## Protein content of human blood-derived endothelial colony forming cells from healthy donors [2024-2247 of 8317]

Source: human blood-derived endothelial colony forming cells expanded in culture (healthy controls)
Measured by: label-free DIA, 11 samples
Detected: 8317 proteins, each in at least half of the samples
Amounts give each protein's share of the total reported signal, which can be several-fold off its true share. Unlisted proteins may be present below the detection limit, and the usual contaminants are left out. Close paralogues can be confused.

SAR1B: 69 ppm; HHIP: 69 ppm; EIF3M: 69 ppm; SMC3: 69 ppm; PARP4: 69 ppm; DDX23: 68 ppm; CLDN5: 68 ppm; PMVK: 68 ppm; RBM12: 68 ppm; MRPS34: 68 ppm; EPS15L1: 68 ppm; DAP3: 68 ppm; GUSB: 68 ppm; SERPINB8: 68 ppm; DUSP3: 68 ppm; TIAL1: 68 ppm; DDX18: 68 ppm; U2SURP: 68 ppm; ALDH16A1: 68 ppm; CLNS1A: 68 ppm; TRMT112: 68 ppm; ADAM9: 68 ppm; SCFD1: 68 ppm; ISOC1: 68 ppm.
ABCG2: 68 ppm; FGF2: 68 ppm; FAM107B: 68 ppm; DERL1: 68 ppm; LRRC32: 68 ppm; ENY2: 68 ppm; TCEA1: 68 ppm; ABHD14B: 68 ppm; SRPRB: 67 ppm; LTBP2: 67 ppm; COPS7A: 67 ppm; MRPL22: 67 ppm; HIBADH: 67 ppm; PDS5A: 67 ppm; CNPY4: 67 ppm; ATXN2L: 67 ppm; HCCS: 67 ppm; PALD1: 67 ppm; MTA2: 67 ppm; NUP54: 67 ppm; MRTO4: 67 ppm; SMU1: 67 ppm; MICOS10: 67 ppm; HMCN1: 67 ppm.
SCAMP3: 67 ppm; NPLOC4: 67 ppm; TMEM126A: 67 ppm; NUP214: 67 ppm; XPO7: 67 ppm; NDUFA6: 67 ppm; ARPC1A: 67 ppm; MMS19: 67 ppm; ALDH1A2: 67 ppm; AFG3L2: 67 ppm; SULT1A3/SULT1A4: 67 ppm; GCLM: 66 ppm; VPS18: 66 ppm; CUL2: 66 ppm; MRPL47: 66 ppm; RANBP3: 66 ppm; SYMPK: 66 ppm; MRPL50: 66 ppm; NOC2L: 66 ppm; EMC7: 66 ppm; SORD: 66 ppm; NPEPL1: 66 ppm; UFL1: 66 ppm; NLN: 66 ppm.
BCAP29: 66 ppm; PAK1IP1: 66 ppm; SON: 66 ppm; GNAI3: 66 ppm; GOLGB1: 66 ppm; EXOSC6: 66 ppm; GSDMD: 66 ppm; TRIR: 65 ppm; AP3D1: 65 ppm; DOCK9: 65 ppm; DNMBP: 65 ppm; MRPL38: 65 ppm; NTPCR: 65 ppm; NAPRT: 65 ppm; RBBP9: 65 ppm; RTCA: 65 ppm; PABPN1: 65 ppm; SLC25A11: 65 ppm; NUDT2: 65 ppm; FNTA: 65 ppm; ILVBL: 65 ppm; TMBIM6: 65 ppm; STIM1: 65 ppm; GOLGA5: 65 ppm.
PNPT1: 65 ppm; TMT1A: 64 ppm; UBQLN2: 64 ppm; FRYL: 64 ppm; COX6A1: 64 ppm; HYI: 64 ppm; MAPRE2: 64 ppm; EDC4: 64 ppm; PTPN12: 64 ppm; MYO1E: 64 ppm; SCO1: 64 ppm; ARVCF: 64 ppm; NTMT1: 64 ppm; GBP2: 64 ppm; BAG3: 64 ppm; PLAUR: 64 ppm; MRPL16: 64 ppm; NCLN: 64 ppm; CMAS: 64 ppm; ATG3: 64 ppm; MRPS23: 64 ppm; COL1A2: 64 ppm; HINT2: 64 ppm; MCU: 64 ppm.
ADPRS: 64 ppm; PCF11: 64 ppm; ATP6AP1: 63 ppm; EXOC5: 63 ppm; COMMD9: 63 ppm; CHMP4A: 63 ppm; SLC35A4: 63 ppm; TBC1D13: 63 ppm; AGRN: 63 ppm; PWP1: 63 ppm; NFU1: 63 ppm; CRAT: 63 ppm; YIPF5: 63 ppm; NIPSNAP2: 63 ppm; Q6ZSR9 (Uncharacterized protein FLJ45252): 63 ppm; SLC1A5: 63 ppm; RAB8B: 63 ppm; IRGQ: 63 ppm; CDK5RAP3: 63 ppm; FEN1: 63 ppm; ADPGK: 62 ppm; DMXL1: 62 ppm; HDGFL3: 62 ppm; ZFR: 62 ppm.
USP10: 62 ppm; HYAL2: 62 ppm; SVIL: 62 ppm; ACSL3: 62 ppm; NUP155: 62 ppm; ADAMTS4: 62 ppm; NCOA5: 62 ppm; MEMO1: 62 ppm; ABI1: 62 ppm; PSIP1: 62 ppm; ARL1: 62 ppm; LOX: 62 ppm; SLC25A22: 62 ppm; SEPTIN8: 62 ppm; JCAD: 62 ppm; ACAD9: 62 ppm; PDP1: 62 ppm; ARL8A: 62 ppm; VAC14: 62 ppm; CASP6: 62 ppm; PSMD10: 62 ppm; FHOD1: 62 ppm; RAPH1: 62 ppm; RRS1: 62 ppm.
SDF4: 61 ppm; PPP5C: 61 ppm; SCYL1: 61 ppm; GMFG: 61 ppm; SMAD1/SMAD5: 61 ppm; FMNL3: 61 ppm; P3H3: 61 ppm; IMPA1: 61 ppm; TMEM11: 61 ppm; MRPS7: 61 ppm; SMC4: 61 ppm; PSAT1: 61 ppm; SENP3: 61 ppm; ITPR3: 61 ppm; ARHGEF7: 61 ppm; EMC1: 61 ppm; BDH2: 61 ppm; FAHD2A: 61 ppm; IDUA: 61 ppm; XPOT: 61 ppm; RANBP6: 61 ppm; ACIN1: 61 ppm; COL1A1: 61 ppm; RBBP7: 60 ppm.
ATP5IF1: 60 ppm; MRPL13: 60 ppm; TIPRL: 60 ppm; WASHC5: 60 ppm; ERMP1: 60 ppm; MTX2: 60 ppm; AGK: 60 ppm; RIC8A: 60 ppm; HMGCL: 60 ppm; NAGLU: 60 ppm; NDUFB7: 60 ppm; NAA10: 60 ppm; C11orf54: 60 ppm; SMN1: 60 ppm; NUMA1: 60 ppm; MRPS24: 60 ppm; NUP107: 60 ppm; SKIC2: 60 ppm; RFTN1: 60 ppm; MRPS25: 60 ppm; KRR1: 60 ppm; EXOC3: 60 ppm; COMMD10: 60 ppm; MIX23: 60 ppm.
NUP133: 60 ppm; TSPAN3: 60 ppm; MT-ND1: 60 ppm; NOP10: 60 ppm; COQ3: 59 ppm; PRRC2C: 59 ppm; DERA: 59 ppm; OSBP: 59 ppm.